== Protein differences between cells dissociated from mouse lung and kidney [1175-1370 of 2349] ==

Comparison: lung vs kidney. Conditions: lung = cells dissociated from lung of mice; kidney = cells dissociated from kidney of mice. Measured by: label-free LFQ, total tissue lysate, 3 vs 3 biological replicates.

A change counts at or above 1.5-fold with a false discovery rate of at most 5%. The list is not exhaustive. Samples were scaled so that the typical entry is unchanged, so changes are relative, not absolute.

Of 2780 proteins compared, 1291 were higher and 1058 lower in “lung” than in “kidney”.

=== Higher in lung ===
symbol	description	fold	same_direction_in
Rtn4	Reticulon-4	4.3-fold	3/3
Hm13	Signal peptide peptidase	4.3-fold	3/3
Etf1	Eukaryotic peptide chain release factor subunit 1	4.3-fold	3/3
Psma1	Proteasome subunit alpha type-1	4.3-fold	3/3
Spcs1	Signal peptidase complex subunit 1	4.3-fold	3/3
Ctsl	Procathepsin L	4.2-fold	3/3
Ckap4	Cytoskeleton-associated protein 4	4.2-fold	3/3
Rnpep	Aminopeptidase B	4.2-fold	3/3
Nucb2	Nucleobindin-2	4.2-fold	3/3
Eif3a	Eukaryotic translation initiation factor 3 subunit A	4.2-fold	3/3
Rps3a	Small ribosomal subunit protein eS1	4.2-fold	3/3
Spcs3	Signal peptidase complex subunit 3	4.2-fold	3/3
Rhoa	Transforming protein RhoA	4.2-fold	3/3
Reep5	Receptor expression-enhancing protein 5	4.2-fold	3/3
Naga	Alpha-N-acetylgalactosaminidase	4.2-fold	3/3
Ruvbl1	RuvB-like 1	4.2-fold	3/3
Luc7l2	Putative RNA-binding protein Luc7-like 2	4.2-fold	3/3
Impa1	Inositol monophosphatase 1	4.1-fold	3/3
Rpl11	Large ribosomal subunit protein uL5	4.1-fold	3/3
Nipsnap3b	Protein NipSnap homolog 3B	4.1-fold	3/3
Rbm3	RNA-binding protein 3	4.1-fold	3/3
Pafah1b1	Platelet-activating factor acetylhydrolase IB subunit beta	4.1-fold	3/3
Dctn1	Dynactin subunit 1	4-fold	3/3
Tmed9	Transmembrane emp24 domain-containing protein 9	4-fold	3/3
Stx12	Syntaxin-12	4-fold	3/3
Tor1aip2	Torsin-1A-interacting protein 2	4-fold	3/3
Kif5b	Kinesin-1 heavy chain	4-fold	3/3
Cd151	CD151 antigen	4-fold	3/3
Mapk14	Mitogen-activated protein kinase 14	3.9-fold	3/3
Ube2n	Ubiquitin-conjugating enzyme E2 N	3.9-fold	3/3
Pgd	6-phosphogluconate dehydrogenase, decarboxylating	3.9-fold	3/3
Rpl23a	Large ribosomal subunit protein uL23	3.9-fold	3/3
Snx1	Sorting nexin-1	3.9-fold	3/3
Set	Protein SET	3.9-fold	3/3
Man2b1	Lysosomal alpha-mannosidase	3.9-fold	3/3
Cpne3	Copine-3	3.8-fold	3/3
Tmed3	Transmembrane emp24 domain-containing protein 3	3.8-fold	3/3
Gnaq	Guanine nucleotide-binding protein G(q) subunit alpha	3.8-fold	3/3
Psmd2	26S proteasome non-ATPase regulatory subunit 2	3.8-fold	3/3
Pgls	6-phosphogluconolactonase	3.8-fold	3/3
Stx7	Syntaxin-7	3.8-fold	3/3
Rpl6	Large ribosomal subunit protein eL6	3.8-fold	3/3
Ranbp1	Ran-specific GTPase-activating protein	3.8-fold	3/3
Pcbp2	Poly(rC)-binding protein 2	3.8-fold	3/3
Creld2	Protein disulfide isomerase Creld2	3.8-fold	3/3
Gns	N-acetylglucosamine-6-sulfatase	3.7-fold	3/3
Lamp1	Lysosome-associated membrane glycoprotein 1	3.7-fold	3/3
Psma4	Proteasome subunit alpha type-4	3.7-fold	3/3
Dpm1	Dolichol-phosphate mannosyltransferase subunit 1	3.7-fold	3/3

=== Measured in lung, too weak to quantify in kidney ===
gene_name	protein_name	replicates_detected
Eng	Endoglin	3/3
Nudc	Nuclear migration protein nudC	3/3
Snrpd3	Small nuclear ribonucleoprotein Sm D3	3/3
Rasa3	Ras GTPase-activating protein 3	3/3
Mprip	Myosin phosphatase Rho-interacting protein	3/3
Rasgrp2	RAS guanyl-releasing protein 2	3/3
Cd84	SLAM family member 5	3/3
Farsa	Phenylalanine--tRNA ligase alpha subunit	3/3
Fau	Ubiquitin-like FUBI-ribosomal protein eS30 fusion protein	3/3
Lgalsl	Galectin-related protein	3/3
Ptpn12	Tyrosine-protein phosphatase non-receptor type 12	3/3
Ube2k	Ubiquitin-conjugating enzyme E2 K	3/3
Rae1	mRNA export factor	3/3
Lxn	Latexin	3/3
Mical1	[F-actin]-monooxygenase MICAL1	3/3
Cttn	Src substrate cortactin	3/3
Pla2g15	Lysosomal phospholipase A and acyltransferase	3/3
Eppk1	Epiplakin	3/3
Hpgd	15-hydroxyprostaglandin dehydrogenase [NAD(+)]	3/3
Patj	InaD-like protein	3/3
Ctdsp1	Carboxy-terminal domain RNA polymerase II polypeptide A small phosphatase 1	3/3
Anp32e	Acidic leucine-rich nuclear phosphoprotein 32 family member E	3/3
Tollip	Toll-interacting protein	3/3
Eif6	Eukaryotic translation initiation factor 6	3/3
Snap29	Synaptosomal-associated protein 29	3/3
Prg2	Bone marrow proteoglycan	3/3
Plxna1	Plexin-A1	3/3
Unc13d	Protein unc-13 homolog D	3/3
Mbnl1	Muscleblind-like protein 1	3/3
Fus	RNA-binding protein FUS	3/3
Tgfb1i1	Transforming growth factor beta-1-induced transcript 1 protein	3/3
Glipr2	Golgi-associated plant pathogenesis-related protein 1	3/3
Clu	Clusterin	3/3
Glrx	Glutaredoxin-1	3/3
Rab1b	Ras-related protein Rab-1B	3/3
Nck1	SH2/SH3 adapter protein Nck1	3/3
Ubl3	Ubiquitin-like protein 3	3/3
Rhoc	Rho-related GTP-binding protein RhoC	3/3
Ppp3cb	Serine/threonine-protein phosphatase 2B catalytic subunit beta isoform	3/3
Cast	Calpastatin	3/3
Itsn2	Intersectin-2	3/3
Dhx15	ATP-dependent RNA helicase DHX15	3/3
Kctd12	BTB/POZ domain-containing protein KCTD12	3/3
Rock2	Rho-associated protein kinase 2	3/3
Nrp1	Neuropilin-1	3/3
Spn	Leukosialin	3/3
Sntb2	Beta-2-syntrophin	3/3
Sash3	SAM and SH3 domain-containing protein 3	3/3
Dynll1	Dynein light chain 1, cytoplasmic	3/3

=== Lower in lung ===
gene_name	name	fold	same_direction_in
Apoo	MICOS complex subunit Mic26	4.5-fold	3/3
Atp6v1e1	V-type proton ATPase subunit E 1	4.5-fold	3/3
Acot7	Cytosolic acyl coenzyme A thioester hydrolase	4.5-fold	3/3
Atp6v1d	V-type proton ATPase subunit D	4.4-fold	3/3
Immt	MICOS complex subunit Mic60	4.4-fold	3/3
Mrps6	Small ribosomal subunit protein bS6m	4.4-fold	2/2
Glul	Glutamine synthetase	4.4-fold	3/3
Pccb	Propionyl-CoA carboxylase beta chain, mitochondrial	4.4-fold	3/3
Slc25a3	Solute carrier family 25 member 3	4.4-fold	3/3
Txn2	Thioredoxin, mitochondrial	4.3-fold	3/3
Sqor	Sulfide:quinone oxidoreductase, mitochondrial	4.3-fold	3/3
Timm8a1	Mitochondrial import inner membrane translocase subunit Tim8 A	4.3-fold	3/3
Mrpl39	Large ribosomal subunit protein mL39	4.3-fold	3/3
Ptpmt1	Phosphatidylglycerophosphatase and protein-tyrosine phosphatase 1	4.3-fold	3/3
Mtch2	Mitochondrial carrier homolog 2	4.3-fold	3/3
Mrps9	Small ribosomal subunit protein uS9m	4.3-fold	3/3
Lap3	Cytosol aminopeptidase	4.2-fold	3/3
Vnn1	Pantetheinase	4.2-fold	3/3
Pitrm1	Presequence protease, mitochondrial	4.2-fold	3/3
Hscb	Iron-sulfur cluster co-chaperone protein HscB	4.1-fold	3/3
Ndufa12	NADH dehydrogenase [ubiquinone] 1 alpha subcomplex subunit 12	4.1-fold	3/3
Uqcrfs1	Cytochrome b-c1 complex subunit Rieske, mitochondrial	4.1-fold	3/3
Slc25a5	ADP/ATP translocase 2	4.1-fold	3/3
Dab2	Disabled homolog 2	4.1-fold	3/3
Got2	Aspartate aminotransferase, mitochondrial	4.1-fold	3/3
Hadha	Trifunctional enzyme subunit alpha, mitochondrial	4.1-fold	3/3
Mrpl2	Large ribosomal subunit protein uL2m	4.1-fold	3/3
Mrps11	Small ribosomal subunit protein uS11m	4.1-fold	3/3
Nme3	Nucleoside diphosphate kinase 3	4.1-fold	2/2
Cars2	Probable cysteine--tRNA ligase, mitochondrial	4.1-fold	2/2
Mrps7	Small ribosomal subunit protein uS7m	4.1-fold	3/3
Hagh	Hydroxyacylglutathione hydrolase, mitochondrial	4.1-fold	3/3
Mrpl28	Large ribosomal subunit protein bL28m	4.1-fold	3/3
Sdhc	Succinate dehydrogenase cytochrome b560 subunit, mitochondrial	4.1-fold	3/3
Mrpl3	Large ribosomal subunit protein uL3m	4-fold	3/3
Pdha1	Pyruvate dehydrogenase E1 component subunit alpha, somatic form, mitochondrial	4-fold	3/3
Rhot2	Mitochondrial Rho GTPase 2	4-fold	3/3
Dtymk	Thymidylate kinase	4-fold	3/3
Sord	Sorbitol dehydrogenase	4-fold	3/3
Mrpl58	Large ribosomal subunit protein mL62	4-fold	3/3
Uqcrq	Cytochrome b-c1 complex subunit 8	3.9-fold	3/3
Mtch1	Mitochondrial carrier homolog 1	3.9-fold	3/3
Cox5a	Cytochrome c oxidase subunit 5A, mitochondrial	3.9-fold	3/3
Tsfm	Elongation factor Ts, mitochondrial	3.9-fold	3/3
Itpr3	Inositol 1,4,5-trisphosphate-gated calcium channel ITPR3	3.9-fold	2/2
Mrpl19	Large ribosomal subunit protein bL19m	3.9-fold	3/3
Abcb7	Iron-sulfur clusters transporter ABCB7, mitochondrial	3.8-fold	3/3
Usp48	Ubiquitin carboxyl-terminal hydrolase 48	3.8-fold	3/3
Vdac1	Non-selective voltage-gated ion channel VDAC1	3.8-fold	3/3

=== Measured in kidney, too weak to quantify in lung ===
gene	protein	replicates_detected
Ptprk	Receptor-type tyrosine-protein phosphatase kappa	3/3
Ggact	Gamma-glutamylaminecyclotransferase	3/3
Mtfr1l	Mitochondrial fission regulator 1-like	3/3
Ush1c	Harmonin	3/3
Treh	Trehalase	3/3
Mul1	Mitochondrial ubiquitin ligase activator of NFKB 1	3/3
Dhcr24	Delta(24)-sterol reductase	3/3
Hacd2	Very-long-chain (3R)-3-hydroxyacyl-CoA dehydratase 2	3/3
Ano10	Anoctamin-10	3/3
Cyp2a4	Cytochrome P450 2A4	3/3
Cox7c	Cytochrome c oxidase subunit 7C, mitochondrial	3/3
Trpv4	Transient receptor potential cation channel subfamily V member 4	3/3
Sqstm1	Sequestosome-1	3/3
Slc16a4	Monocarboxylate transporter 5	3/3
Ambp	Protein AMBP	3/3
D2hgdh	D-2-hydroxyglutarate dehydrogenase, mitochondrial	3/3
Alas1	5-aminolevulinate synthase, non-specific, mitochondrial	3/3
Gipc2	PDZ domain-containing protein GIPC2	3/3
Caprin1	Caprin-1	3/3
Rbm47	RNA-binding protein 47	3/3
Gys1	Glycogen [starch] synthase, muscle	3/3
Rufy3	Protein RUFY3	3/3
Atp6v1g3	V-type proton ATPase subunit G 3	3/3
Arl6	ADP-ribosylation factor-like protein 6	3/3
Chchd7	Coiled-coil-helix-coiled-coil-helix domain-containing protein 7	3/3
Tstd3	Thiosulfate sulfurtransferase/rhodanese-like domain-containing protein 3	3/3
Cryab	Alpha-crystallin B chain	3/3
Mtg1	Mitochondrial ribosome-associated GTPase 1	3/3
Flad1	FAD synthase	3/3
Nudt6	Nucleoside diphosphate-linked moiety X motif 6	3/3
Fdx2	Ferredoxin-2, mitochondrial	3/3
Tpmt	Thiopurine S-methyltransferase	3/3
Chpt1	Cholinephosphotransferase 1	3/3
Elmod2	ELMO domain-containing protein 2	3/3
Slc25a17	Peroxisomal membrane protein PMP34	3/3
Gtpbp3	5-taurinomethyluridine-[tRNA] synthase subunit GTPB3, mitochondrial	3/3
L3hypdh	Trans-L-3-hydroxyproline dehydratase	3/3
Arl3	ADP-ribosylation factor-like protein 3	3/3
Mrpl57	Large ribosomal subunit protein mL63	3/3
Pbld2	Phenazine biosynthesis-like domain-containing protein 2	3/3
Cyp2e1	Cytochrome P450 2E1	3/3
Dnajc19	Mitochondrial import inner membrane translocase subunit TIM14	3/3
Ttc36	Tetratricopeptide repeat protein 36	3/3
Sgk2	Serine/threonine-protein kinase Sgk2	3/3
Pnpla6	Patatin-like phospholipase domain-containing protein 6	3/3
Kcnj10	ATP-sensitive inward rectifier potassium channel 10	3/3
Vill	Villin-like protein	3/3
Ank2	Ankyrin-2	3/3
Slc25a44	Solute carrier family 25 member 44	3/3